Caenorhabditis elegans emb-9, Collagen alpha-1(IV) chain

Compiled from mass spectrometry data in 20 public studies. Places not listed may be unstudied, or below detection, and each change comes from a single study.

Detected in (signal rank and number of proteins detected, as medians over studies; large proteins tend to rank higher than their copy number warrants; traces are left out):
- gravid adult: no. 950 of 3400 (1 study)
- adult worm: no. 800 of 2100 (1 study)
- whole body: no. 1400 of 5100 (5 studies, 460 to 2600)
- young adult: no. 1600 of 5200 (2 studies, 1200 to 2000)
- whole organism: no. 1500 of 4000 (4 studies)
- L4 larva: no. 1600 of 3800 (2 studies, 1100 to 2000)
- whole animal: no. 2200 of 5000 (3 studies, 830 to 3400)

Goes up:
- adult day 10 vs adult day 1, in single whole adult Caenorhabditis elegans worms: 2-fold (n=10)
- mobility class C vs mobility class B, in single whole aged Caenorhabditis elegans worms: 1.6-fold (n=10)
- GCN1 mutant vs wild type, young, in polysome fraction of Caenorhabditis elegans: 2.6-fold (n=3)
- day 6 vs day 0, wild type, in insoluble protein aggregates from Caenorhabditis elegans: 5.5-fold (n=3)
- day 15 vs day 1 of adulthood, wild type, in whole adult C. elegans worms: 1.6-fold (n=4)
- adult day 12 vs adult day 2, both control RNAi, in whole adult Caenorhabditis elegans worms fed E. coli HT115: 1.9-fold (n=5)
- 200 µg/mL silica nanoparticles vs water mock control, in whole 4-day-old adult Caenorhabditis elegans EG1285 unc-47p::GFP GABAergic reporter worms: 1.6-fold (n=6)

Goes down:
- metformin (100 mM) vs untreated, in wild-type worms, in whole wild-type Caenorhabditis elegans worms grown on E. coli: 1.5-fold (n=3)

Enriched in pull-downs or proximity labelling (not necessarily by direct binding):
- ENDU-2::EGFP pull-down vs control pull-down, in anti-GFP immunoprecipitates from Caenorhabditis elegans animals: quantified only in ENDU-2 IP (n=2)